## Human SGBS adipocytes after 8 days of 10 µM tetrachlorobisphenol A versus DMSO [1-241 of 1448]

SGBS cells are a human preadipocyte strain that can be differentiated in culture into lipid-storing adipocytes. Tetrachlorobisphenol A (TCBPA) is a chlorinated analogue of bisphenol A that has been used as a flame retardant and is suspected of disrupting metabolism. Differentiated adipocytes were exposed to 10 µM TCBPA or to the DMSO vehicle for 8 days, and their whole-cell proteomes were compared.

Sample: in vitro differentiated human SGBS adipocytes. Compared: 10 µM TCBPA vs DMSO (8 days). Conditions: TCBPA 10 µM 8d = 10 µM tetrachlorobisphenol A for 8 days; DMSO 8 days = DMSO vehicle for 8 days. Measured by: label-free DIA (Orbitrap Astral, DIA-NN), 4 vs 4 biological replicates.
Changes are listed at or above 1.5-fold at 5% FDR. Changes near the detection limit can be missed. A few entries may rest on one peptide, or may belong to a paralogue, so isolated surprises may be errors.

Of 8238 proteins tested, 649 were higher and 799 lower in “TCBPA 10 µM 8d” than in “DMSO 8 days”.

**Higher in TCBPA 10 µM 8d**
Ras-related protein Rab-38 (RAB38): 20-fold, 4/4 agree; Monoacylglycerol lipase ABHD2 (ABHD2): 18-fold, 4/4 agree; Homocysteine-responsive endoplasmic reticulum-resident ubiquitin-like domain member 2 protein (HERPUD2): 17-fold, 2/2 agree; Calmegin (CLGN): 8.5-fold, 4/4 agree; Interferon-related developmental regulator 1 (IFRD1): 8.4-fold, 4/4 agree; EGF-containing fibulin-like extracellular matrix protein 1 (EFEMP1): 7.7-fold, 4/4 agree; Kelch domain-containing protein 7B (KLHDC7B): 7.6-fold, 4/4 agree; Fibroblast growth factor 1 (FGF1): 7.3-fold, 4/4 agree.
Bifunctional methylenetetrahydrofolate dehydrogenase/cyclohydrolase, mitochondrial (MTHFD2): 7-fold, 4/4 agree; Uncharacterized protein C15orf61 (C15orf61): 6.6-fold, 4/4 agree; Growth/differentiation factor 15 (GDF15): 6.5-fold, 4/4 agree; (Lyso)-N-acylphosphatidylethanolamine lipase (ABHD4): 6-fold, 4/4 agree; Cytochrome P450 4F11 (CYP4F11): 5.9-fold, 4/4 agree; NADH dehydrogenase [ubiquinone] 1 alpha subcomplex subunit 4-like 2 (NDUFA4L2): 5.5-fold, 4/4 agree; Cytochrome P450 1B1 (CYP1B1): 5.5-fold, 4/4 agree; Protein Niban 1 (NIBAN1): 5.3-fold, 4/4 agree.
Fibroblast growth factor 2 (FGF2): 5.3-fold, 4/4 agree; Cathepsin S (CTSS): 5-fold, 4/4 agree; SH2 domain-containing protein 3C (SH2D3C): 4.9-fold, 4/4 agree; Signal peptidase complex catalytic subunit SEC11C (SEC11C): 4.8-fold, 4/4 agree; F-box only protein 10 (FBXO10): 4.5-fold, 4/4 agree; Urokinase-type plasminogen activator (PLAU): 4.4-fold, 4/4 agree; Phosphoenolpyruvate carboxykinase, cytosolic [GTP] (PCK1): 4.4-fold, 4/4 agree; Lysyl oxidase homolog 1 (LOXL1): 4.3-fold, 4/4 agree.
Netrin receptor UNC5B (UNC5B): 4.3-fold, 4/4 agree; Protein adenylyltransferase FICD (FICD): 4.2-fold, 4/4 agree; Patatin-like phospholipase domain-containing protein 4 (PNPLA4): 4.1-fold, 4/4 agree; Homocysteine-responsive endoplasmic reticulum-resident ubiquitin-like domain member 1 protein (HERPUD1): 4.1-fold, 4/4 agree; PRELI domain containing protein 3B (PRELID3B): 4.1-fold, 4/4 agree; Transmembrane protein 35B (TMEM35B): 4.1-fold, 4/4 agree; Angiopoietin-related protein 4 (ANGPTL4): 3.9-fold, 4/4 agree; GTP-binding protein 2 (GTPBP2): 3.7-fold, 4/4 agree.
Serine/threonine-protein kinase DCLK2 (DCLK2): 3.6-fold, 4/4 agree; Lysosomal-associated transmembrane protein 4A (LAPTM4A): 3.5-fold, 4/4 agree; Cell cycle progression protein 1 (CCPG1): 3.5-fold, 4/4 agree; Heat shock 70 kDa protein 13 (HSPA13): 3.4-fold, 4/4 agree; Alkylglycerol monooxygenase (AGMO): 3.4-fold, 4/4 agree; Nesprin-1 (SYNE1): 3.4-fold, 4/4 agree; Xylosyltransferase 1 (XYLT1): 3.4-fold, 4/4 agree; Palmitoyltransferase ZDHHC2 (ZDHHC2): 3.2-fold, 2/2 agree.
Glutaminyl-peptide cyclotransferase (QPCT): 3.2-fold, 4/4 agree; DnaJ homolog subfamily C member 15 (DNAJC15): 3.2-fold, 4/4 agree; Growth arrest-specific protein 6 (GAS6): 3.2-fold, 4/4 agree; Target of Nesh-SH3 (ABI3BP): 3.1-fold, 4/4 agree; Teneurin-4 (TENM4): 3.1-fold, 4/4 agree; R3H domain-containing protein 4 (R3HDM4): 3.1-fold, 4/4 agree; Ubiquinol-cytochrome c reductase complex assembly factor 5 (UQCC5): 3.1-fold, 4/4 agree; Serine/threonine-protein kinase/endoribonuclease IRE1 (ERN1): 3.1-fold, 4/4 agree.
Sulfiredoxin-1 (SRXN1): 3.1-fold, 4/4 agree; Molybdenum cofactor sulfurase (MOCOS): 3-fold, 4/4 agree; N-acylglucosamine 2-epimerase (RENBP): 3-fold, 4/4 agree; RILP-like protein 2 (RILPL2): 3-fold, 4/4 agree; Retinaldehyde dehydrogenase 3 (ALDH1A3): 3-fold, 4/4 agree; rRNA N(6)-adenosine-methyltransferase ZCCHC4 (ZCCHC4): 3-fold, 4/4 agree; Metalloproteinase inhibitor 1 (TIMP1): 3-fold, 4/4 agree; Fer-1-like protein 6 (FER1L6): 3-fold, 4/4 agree.
DnaJ homolog subfamily B member 9 (DNAJB9): 3-fold, 4/4 agree; Lysyl oxidase homolog 3 (LOXL3): 3-fold, 4/4 agree; Long-chain fatty acid transport protein 3 (SLC27A3): 3-fold, 4/4 agree; Paired mesoderm homeobox protein 1 (PRRX1): 3-fold, 4/4 agree; Sestrin-2 (SESN2): 2.9-fold, 4/4 agree; ORM1-like protein 1 (ORMDL1): 2.9-fold, 4/4 agree; Hyaluronan and proteoglycan link protein 1 (HAPLN1): 2.9-fold, 4/4 agree; Rho-related GTP-binding protein RhoE (RND3): 2.9-fold, 4/4 agree.
Y-box-binding protein 2 (YBX2): 2.9-fold, 4/4 agree; N-alpha-acetyltransferase 60 (NAA60): 2.9-fold, 3/3 agree; Pentraxin-related protein PTX3 (PTX3): 2.8-fold, 4/4 agree; Tryptophan--tRNA ligase, cytoplasmic (WARS1): 2.8-fold, 4/4 agree; Protein FAM200C (FAM200C): 2.8-fold, 4/4 agree; Beta/gamma crystallin domain-containing protein 1 (CRYBG1): 2.8-fold, 4/4 agree; T-box transcription factor TBX15 (TBX15): 2.8-fold, 4/4 agree; Adenylate kinase isoenzyme 5 (AK5): 2.8-fold, 4/4 agree.
Oxidative stress-induced growth inhibitor 1 (OSGIN1): 2.7-fold, 4/4 agree; A-kinase anchor protein 1, mitochondrial (AKAP1): 2.7-fold, 4/4 agree; Patatin-like phospholipase domain-containing protein 2 (PNPLA2): 2.7-fold, 4/4 agree; Kelch-like protein 11 (KLHL11): 2.7-fold, 4/4 agree; Regulator of G-protein signaling 3 (RGS3): 2.7-fold, 4/4 agree; XIAP-associated factor 1 (XAF1): 2.7-fold, 4/4 agree; Phosphoenolpyruvate carboxykinase [GTP], mitochondrial (PCK2): 2.7-fold, 4/4 agree; Cysteine dioxygenase type 1 (CDO1): 2.7-fold, 4/4 agree.
Sequestosome-1 (SQSTM1): 2.7-fold, 4/4 agree; Programmed cell death 1 ligand 2 (PDCD1LG2): 2.7-fold, 4/4 agree; Protein MAL2 (MAL2): 2.7-fold, 4/4 agree; Perilipin-5 (PLIN5): 2.6-fold, 4/4 agree; 72 kDa type IV collagenase (MMP2): 2.6-fold, 4/4 agree; Putative Polycomb group protein ASXL2 (ASXL2): 2.6-fold, 3/3 agree; Solute carrier family 25 member 32 (SLC25A32): 2.6-fold, 4/4 agree; Transcription factor IIIA (GTF3A): 2.6-fold, 3/3 agree.
Plasminogen activator inhibitor 2 (SERPINB2): 2.6-fold, 4/4 agree; Lysosomal amino acid transporter 1 homolog (SLC66A1): 2.6-fold, 4/4 agree; Methyl-CpG-binding domain protein 4 (MBD4): 2.6-fold, 4/4 agree; Thymocyte nuclear protein 1 (THYN1): 2.5-fold, 4/4 agree; Sterol regulatory element-binding protein 2 (SREBF2): 2.5-fold, 4/4 agree; Inositol 1,4,5-trisphosphate receptor-interacting protein (ITPRIP): 2.5-fold, 4/4 agree; 11-beta-hydroxysteroid dehydrogenase 1 (HSD11B1): 2.5-fold, 4/4 agree; Cystine/glutamate transporter (SLC7A11): 2.5-fold, 4/4 agree.
Insulin-like growth factor-binding protein 3 (IGFBP3): 2.5-fold, 4/4 agree; Ras-related protein Rab-43 (RAB43): 2.5-fold, 4/4 agree; Nuclear factor 1 B-type (NFIB): 2.5-fold, 4/4 agree; ATP-dependent RNA helicase DHX33 (DHX33): 2.5-fold, 4/4 agree.

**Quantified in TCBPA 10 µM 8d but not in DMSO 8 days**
Inactive serine protease PAMR1 (PAMR1): 4/4 replicates; Endothelin receptor type B (EDNRB): 4/4 replicates; Pappalysin-2 (PAPPA2): 4/4 replicates; Protein Dr1 (DR1): 4/4 replicates; Serine/threonine-protein kinase Nek3 (NEK3): 4/4 replicates; Arginase-2, mitochondrial (ARG2): 4/4 replicates; Apolipoprotein L1 (APOL1): 4/4 replicates; SH3 domain-binding glutamic acid-rich protein (SH3BGR): 4/4 replicates.

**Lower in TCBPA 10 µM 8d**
Glutamine synthetase (GLUL): 20-fold, 4/4 agree; Ultra-long-chain fatty acid omega-hydroxylase (CYP4F22): 19-fold, 4/4 agree; Transmembrane protein 164 (TMEM164): 16-fold, 4/4 agree; Acetoacetyl-CoA synthetase (AACS): 13-fold, 4/4 agree; Acyl-CoA (8-3)-desaturase (FADS1): 11-fold, 4/4 agree; Lysophospholipid acyltransferase 5 (LPCAT3): 11-fold, 4/4 agree; Angiopoietin-like protein 8 (ANGPTL8): 9-fold, 4/4 agree; Solute carrier family 2, facilitated glucose transporter member 5 (SLC2A5): 8.9-fold, 4/4 agree; Fatty acid-binding protein, brain (FABP7): 8.6-fold, 4/4 agree; ATP-binding cassette sub-family C member 6 (ABCC6): 8-fold, 4/4 agree; Complement C3 (C3): 7.7-fold, 4/4 agree; Glycine N-acyltransferase (GLYAT): 7.5-fold, 4/4 agree; CYFIP-related Rac1 interactor A (CYRIA): 7.5-fold, 4/4 agree.
Very long chain fatty acid elongase 6 (ELOVL6): 6.6-fold, 4/4 agree; Pantothenate kinase 3 (PANK3): 6.6-fold, 4/4 agree; Chitinase-3-like protein 1 (CHI3L1): 6.5-fold, 4/4 agree; NIPA-like protein 2 (NIPAL2): 5.3-fold, 2/2 agree; Neurofascin (NFASC): 5.2-fold, 2/2 agree; Thyroid hormone-inducible hepatic protein (THRSP): 5.2-fold, 4/4 agree; Thioredoxin domain-containing protein 16 (TXNDC16): 5.1-fold, 2/2 agree; Peroxisomal membrane protein 11C (PEX11G): 5-fold, 4/4 agree; Zinc finger protein 277 (ZNF277): 5-fold, 2/2 agree; Proline-rich transmembrane protein 4 (PRRT4): 4.8-fold, 4/4 agree; Glutathione S-transferase A4 (GSTA4): 4.7-fold, 4/4 agree; Macrophage receptor MARCO (MARCO): 4.6-fold, 3/3 agree; Mid1-interacting protein 1 (MID1IP1): 4.4-fold, 4/4 agree.
Nidogen-2 (NID2): 4.4-fold, 4/4 agree; G protein-coupled receptor kinase 3 (GRK3): 4.3-fold, 4/4 agree; Prolargin (PRELP): 4.2-fold, 4/4 agree; Dual specificity mitogen-activated protein kinase kinase 6 (MAP2K6): 4.2-fold, 4/4 agree; Beta-klotho (KLB): 4.2-fold, 4/4 agree; Hexokinase-2 (HK2): 4.2-fold, 4/4 agree; Kelch-like protein 31 (KLHL31): 4.1-fold, 2/2 agree; Raftlin (RFTN1): 4.1-fold, 4/4 agree; NUAK family SNF1-like kinase 1 (NUAK1): 4.1-fold, 4/4 agree; Inactive C-alpha-formylglycine-generating enzyme 2 (SUMF2): 4-fold, 4/4 agree; Chitinase-3-like protein 2 (CHI3L2): 4-fold, 4/4 agree; Protein O-mannosyl-transferase 1 (POMT1): 4-fold, 3/3 agree; Ly-6/neurotoxin-like protein 1 (LYNX1): 4-fold, 4/4 agree.
Sodium- and chloride-dependent creatine transporter 1 (SLC6A8): 4-fold, 4/4 agree; GPI ethanolamine phosphate transferase 3, catalytic subunit (PIGO): 4-fold, 4/4 agree; Collagen alpha-1(III) chain (COL3A1): 3.9-fold, 4/4 agree; Pantothenate kinase 1 (PANK1): 3.9-fold, 4/4 agree; GPI alpha-1,4-mannosyltransferase I, catalytic subunit (PIGM): 3.9-fold, 4/4 agree; ATP-binding cassette sub-family D member 2 (ABCD2): 3.8-fold, 4/4 agree; Long-chain-fatty-acid--CoA ligase 6 (ACSL6): 3.8-fold, 4/4 agree; Protein S100-A4 (S100A4): 3.8-fold, 4/4 agree; Mitochondrial brown fat uncoupling protein 1 (UCP1): 3.7-fold, 4/4 agree; Kelch domain-containing protein 7A (KLHDC7A): 3.7-fold, 4/4 agree; RNA polymerase I-specific transcription initiation factor RRN3 (RRN3): 3.6-fold, 4/4 agree; Sodium-dependent multivitamin transporter (SLC5A6): 3.6-fold, 4/4 agree; SID1 transmembrane family member 2 (SIDT2): 3.6-fold, 4/4 agree.
Huntingtin-interacting protein 1-related protein (HIP1R): 3.6-fold, 4/4 agree; MARCKS-related protein (MARCKSL1): 3.6-fold, 4/4 agree; Cytoglobin (CYGB): 3.6-fold, 4/4 agree; Noelin-2 (OLFM2): 3.6-fold, 4/4 agree; Peptidyl-prolyl cis-trans isomerase FKBP5 (FKBP5): 3.5-fold, 4/4 agree; Protein HEXIM1 (HEXIM1): 3.5-fold, 4/4 agree; Alpha-1-antichymotrypsin (SERPINA3): 3.4-fold, 3/3 agree; Tetraspanin-13 (TSPAN13): 3.4-fold, 4/4 agree; Obscurin-like protein 1 (OBSL1): 3.4-fold, 4/4 agree; Rhomboid domain-containing protein 2 (RHBDD2): 3.4-fold, 4/4 agree; Piezo-type mechanosensitive ion channel component 1 (PIEZO1): 3.4-fold, 4/4 agree; Ubiquitin carboxyl-terminal hydrolase MINDY-1 (MINDY1): 3.3-fold, 4/4 agree; Myogenesis-regulating glycosidase (MYORG): 3.3-fold, 4/4 agree.
DDB1- and CUL4-associated factor 6 (DCAF6): 3.3-fold, 4/4 agree; Ras association domain-containing protein 4 (RASSF4): 3.3-fold, 4/4 agree; Glycerol-3-phosphate acyltransferase 1, mitochondrial (GPAM): 3.3-fold, 4/4 agree; All-trans-retinol dehydrogenase [NAD(+)] ADH4 (ADH4): 3.2-fold, 2/2 agree; Phospholemman (FXYD1): 3.2-fold, 4/4 agree; Serine/threonine-protein kinase Sgk2 (SGK2): 3.2-fold, 4/4 agree; Galectin-9 (LGALS9): 3.2-fold, 2/2 agree; Adiponectin receptor protein 2 (ADIPOR2): 3.2-fold, 4/4 agree; Protein phosphatase 1 regulatory subunit 1B (PPP1R1B): 3.2-fold, 4/4 agree; Sulfite oxidase, mitochondrial (SUOX): 3.2-fold, 4/4 agree; DNA replication licensing factor MCM5 (MCM5): 3.2-fold, 4/4 agree; Amine oxidase [flavin-containing] A (MAOA): 3.2-fold, 4/4 agree; DNA polymerase kappa (POLK): 3.1-fold, 4/4 agree.
Protein wntless homolog (WLS): 3.1-fold, 4/4 agree; Complement C1r subcomponent-like protein (C1RL): 3.1-fold, 4/4 agree; Endonuclease G, mitochondrial (ENDOG): 3.1-fold, 4/4 agree; Volume-regulated anion channel subunit LRRC8B (LRRC8B): 3.1-fold, 2/2 agree; Protein Shroom1 (SHROOM1): 3.1-fold, 3/3 agree; Insulin receptor substrate 1 (IRS1): 3.1-fold, 4/4 agree; Formin-binding protein 1-like (FNBP1L): 3.1-fold, 4/4 agree; Ankyrin repeat domain-containing protein 35 (ANKRD35): 3.1-fold, 4/4 agree; Ribonucleoside-diphosphate reductase large subunit (RRM1): 3.1-fold, 4/4 agree; Protein shisa-4 (SHISA4): 3.1-fold, 4/4 agree; Mechanosensitive cation channel TMEM63A (TMEM63A): 3.1-fold, 4/4 agree; Volume-regulated anion channel subunit LRRC8C (LRRC8C): 3.1-fold, 4/4 agree; Trimeric intracellular cation channel type A (TMEM38A): 3-fold, 4/4 agree.
Putative transmembrane protein INAFM2 (INAFM2): 3-fold, 3/3 agree; Laminin subunit beta-3 (LAMB3): 3-fold, 4/4 agree; Isopentenyl-diphosphate Delta-isomerase 1 (IDI1): 3-fold, 4/4 agree; Peroxisomal membrane protein 4 (PXMP4): 2.9-fold, 4/4 agree; Mitogen-activated protein kinase kinase kinase 5 (MAP3K5): 2.9-fold, 3/3 agree; DNA replication licensing factor MCM7 (MCM7): 2.9-fold, 4/4 agree; Transcription factor SOX-9 (SOX9): 2.9-fold, 4/4 agree; 45 kDa calcium-binding protein (SDF4): 2.9-fold, 4/4 agree; Coiled-coil domain-containing protein 9B (CCDC9B): 2.9-fold, 4/4 agree; CXXC-type zinc finger protein 5 (CXXC5): 2.9-fold, 3/3 agree.

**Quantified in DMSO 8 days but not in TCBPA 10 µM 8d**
Solute carrier organic anion transporter family member 4C1 (SLCO4C1): 4/4 replicates; GAS2-like protein 2 (GAS2L2): 4/4 replicates; E3 ubiquitin-protein ligase RNF26 (RNF26): 4/4 replicates; Neuromedin-U receptor 1 (NMUR1): 4/4 replicates; Zinc finger protein 846 (ZNF846): 4/4 replicates; Adhesion G protein-coupled receptor L1 (ADGRL1): 4/4 replicates; Cytochrome P450 2J2 (CYP2J2): 4/4 replicates; Steroid 17-alpha-hydroxylase/17,20 lyase (CYP17A1): 4/4 replicates; Phospholipid-transporting ATPase ABCA7 (ABCA7): 4/4 replicates; Acid-sensing ion channel 1 (ASIC1): 4/4 replicates; Bone marrow stromal antigen 2 (BST2): 4/4 replicates; Neutrophil collagenase (MMP8): 4/4 replicates; Homeobox protein Hox-C6 (HOXC6): 4/4 replicates; 17-beta-hydroxysteroid dehydrogenase 13 (HSD17B13): 4/4 replicates.
Pleckstrin homology domain-containing family H member 1 (PLEKHH1): 4/4 replicates; Potassium channel subfamily K member 3 (KCNK3): 4/4 replicates; Melanoma-associated antigen D4 (MAGED4): 4/4 replicates; Adenylate cyclase type 5 (ADCY5): 4/4 replicates; Vascular endothelial growth factor B (VEGFB): 4/4 replicates; Protein naked cuticle homolog 2 (NKD2): 4/4 replicates; V-set and transmembrane domain-containing protein 4 (VSTM4): 4/4 replicates; Lysosomal cholesterol signaling protein (GPR155): 4/4 replicates; Serine palmitoyltransferase 3 (SPTLC3): 4/4 replicates; Protein sprouty homolog 3 (SPRY3): 4/4 replicates; Coiled-coil domain-containing protein 28B (CCDC28B): 4/4 replicates; Pecanex-like protein 3 (PCNX3): 4/4 replicates; Protein PHTF1 (PHTF1): 4/4 replicates; Tripartite motif-containing protein 6 (TRIM6): 4/4 replicates.
Transmembrane protease serine 5 (TMPRSS5): 4/4 replicates; Sp110 nuclear body protein (SP110): 4/4 replicates; Equilibrative nucleoside transporter 2 (SLC29A2): 4/4 replicates; Probable tRNA (uracil-O(2)-)-methyltransferase (TRMT44): 4/4 replicates.

Among the raised proteins are several linked to the ER stress and integrated stress response, including HERPUD1, HERPUD2, FICD, MTHFD2 and GDF15, alongside the xenobiotic-responsive CYP1B1. The lowered set includes enzymes of fatty acid synthesis and remodelling (ELOVL6, FADS1, AACS, LPCAT3), the lipogenic regulators THRSP and MID1IP1, and glutamine synthetase (GLUL).